# Cricetulus griseus I79_017842 (Myeloid-associated differentiation marker) [G3I341]

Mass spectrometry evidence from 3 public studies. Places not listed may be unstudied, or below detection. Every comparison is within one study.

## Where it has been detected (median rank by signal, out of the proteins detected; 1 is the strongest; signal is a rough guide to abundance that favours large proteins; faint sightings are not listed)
* CHO-K1 cells; rank 1600 of 5500 (1 study)
* V79 cells; rank 1100 of 2200 (1 study)
* CHO-K1GS cells; rank 3000 of 4700 (1 study)

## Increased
* stationary phase (168 h) vs exponential growth phase (96 h) — non-antibody-producing CHO-K1GS cells grown in shake-flask culture — 1.6-fold (n=4)